# cra-1, N-terminal acetyltransferase B complex subunit NAA25 homolog, Caenorhabditis elegans

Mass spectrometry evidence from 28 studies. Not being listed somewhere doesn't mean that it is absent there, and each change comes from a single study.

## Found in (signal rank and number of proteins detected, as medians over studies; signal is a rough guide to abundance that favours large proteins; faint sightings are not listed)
* young adult; no. 510 of 5200 (2 studies, 280 to 730)
* embryo; no. 520 of 1900 (1 study)
* larva; no. 720 of 3300 (1 study)
* whole animal; no. 970 of 4700 (4 studies, 580 to 1200)
* gonad; no. 720 of 2500 (1 study)
* L4 larva; no. 990 of 3800 (2 studies, 980 to 1000)
* whole organism; no. 1200 of 4100 (6 studies, 630 to 2400)
* whole body; no. 1300 of 5100 (7 studies, 660 to 2500)
* dauer larva; no. 1200 of 3100 (1 study)
* gravid adult; no. 1600 of 3400 (1 study)
* adult worm; no. 1300 of 2100 (1 study)

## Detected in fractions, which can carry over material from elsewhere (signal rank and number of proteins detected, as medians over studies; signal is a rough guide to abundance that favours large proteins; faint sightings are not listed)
* whole animal, insoluble fraction; no. 680 of 3900 (1 study)
* L4 larva, mitochondria; no. 1500 of 5900 (1 study)

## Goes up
* whole daf-2(e1370) mutant Caenorhabditis elegans larvae | L3 larvae (exiting dauer) vs dauer larvae | 2.7x (n=3)
* insoluble fraction of lysate from non-synchronized hsp-17 deletion Caenorhabditis elegans heated at 37 °C | added Sip1 vs no added chaperone | 3.1x (n=4)

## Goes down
* single whole adult Caenorhabditis elegans worms | adult day 5 vs adult day 1 | 1.9x (n=11)
* insoluble protein aggregates from Caenorhabditis elegans | day 6 vs day 0, wild type | 1.9x (n=3)
* soluble fraction of lysate from non-synchronized hsp-17 deletion Caenorhabditis elegans heated at 37 °C | added Hsp17 vs no added chaperone | 1.7x (n=4)
* soluble fraction of lysate from non-synchronized hsp-17 deletion Caenorhabditis elegans heated at 37 °C | added Sip1 vs no added chaperone | 6x (n=4)
* whole adult C. elegans worms | day 5 vs day 1 of adulthood, wild type | 2.4x (n=4)
* whole adult C. elegans worms | daf-2(e1370) vs wild type, both at day 15 of adulthood | 3.7x (n=4)

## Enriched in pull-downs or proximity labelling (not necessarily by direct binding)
* antiserum co-immunoprecipitations from lysate of mixed-stage Caenorhabditis elegans worms | Sip1 pull-down vs pre-immune serum control, at 20 °C | 6x (n=3)
* antiserum co-immunoprecipitations from lysate of mixed-stage Caenorhabditis elegans worms | Hsp16.2 pull-down vs pre-immune serum control, at 20 °C | 8.8x (n=3)
* TurboID proximity-labelling pull-downs from adult Caenorhabditis elegans | TurboID::PRG-1 pull-down vs TurboID::PIE-1 3'UTR control | 4.3x (n=3)
* TurboID proximity-labelling pull-downs from adult Caenorhabditis elegans | TurboID::NPP-14 pull-down vs TurboID::PIE-1 3'UTR control | 2.5x (n=3)
* GFP-Trap pull-downs from mitochondrial fractions of Caenorhabditis elegans day 1 adults | mitoUFD pull-down vs mitoGFP control pull-down | quantified only in mitoUFD bait (n=4)

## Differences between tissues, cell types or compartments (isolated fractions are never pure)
* Caenorhabditis elegans | gonad vs intestine, single-worm tissue | 17x higher (n=6)
* Caenorhabditis elegans | gonad vs intestine, tissue pooled from five worms | 6.3x higher (n=4)